Title: Homo sapiens A-kinase-interacting protein 1 (AKIP1) [Q9NQ31]

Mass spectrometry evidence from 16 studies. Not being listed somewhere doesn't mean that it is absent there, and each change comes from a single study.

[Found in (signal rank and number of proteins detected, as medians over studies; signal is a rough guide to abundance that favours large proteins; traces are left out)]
  urine: #1500 of 2300 (1 study)
  HEK293T cells: #4800 of 7600 (1 study)

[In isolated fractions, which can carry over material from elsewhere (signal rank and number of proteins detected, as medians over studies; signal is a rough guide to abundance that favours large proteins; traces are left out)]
  KE-37 cells, centrosomes: #600 of 3000 (1 study)

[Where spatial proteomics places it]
  mitochondrion (UniProt gives nucleus): NCI-H2009 cells

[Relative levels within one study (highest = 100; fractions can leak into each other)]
  MDA-MB-231 cells 100, BT-549 cells 81, HCC1937 cells 69, MDA-MB-468 cells 68, down to SUM185PE cells 57
  A3 cells 100, COG-LL-394h cells 89, COG-LL-317 cells 83, MOLT-16 cells 83, down to MOLT-13 cells 36

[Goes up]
  human HEK293T cells; MG132 vs DMSO in complete medium: 2.5-fold (n=4)
  human Huh7 hepatoma cells; 10 mM FAC with copper vs 10 mM FAC alone: 1.7-fold (n=4)
  human IMR90 lung fibroblasts; 8 uM Bortezomib (4 h) vs untreated, proliferative cells: 2.5-fold (n=4)
  human IMR90 lung fibroblasts; 8 uM Bortezomib (4 h) vs untreated, senescent cells: 3-fold (n=4)
  human OPM2 multiple myeloma cells; 100 nM carfilzomib (4 h) vs DMSO: 1.5-fold (n=3)
  human OPM2 multiple myeloma cells; 3 nM carfilzomib (16 h) vs DMSO: 1.7-fold (n=3)
  human SU-DHL-6 diffuse large B cell lymphoma cells; EZH2 inhibitor vs DMSO: 1.8-fold (n=4)
  human SU-DHL-6 diffuse large B cell lymphoma cells; DOT1L inhibitor plus EZH2 inhibitor vs DMSO: 2.2-fold (n=4)

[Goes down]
  human A431 epidermoid carcinoma cells; gefitinib (48 h) vs untreated, both with control siRNA: 1.3-fold (n=3)
  human HT29 colorectal cancer cells; PHD2 and GSTP1 double knockout vs control: quantified only in Control (n=3)
  human MDA-MB-231 breast cancer cells; WEHI-092 (6 h) vs DMSO: 1.6-fold (n=5)
  human NCI-H1944 lung adenocarcinoma cells; IFN-γ (24 h) vs no IFN-γ, both with PTP4A1 siRNA: 1.4-fold (n=3)
  human PANC-1 pancreatic cancer cells; PRLX-93936 (500 nM, 10 h) vs DMSO: 1.5-fold (n=3)

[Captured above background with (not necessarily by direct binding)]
  engineered vascular tissues (fibrin-based 3D hydrogels) from primary human aortic smooth muscle cells, deglycosylated; guanidine-extracted ECM-enriched fraction vs tissue lysis buffer soluble fraction: 9.2-fold (n=7)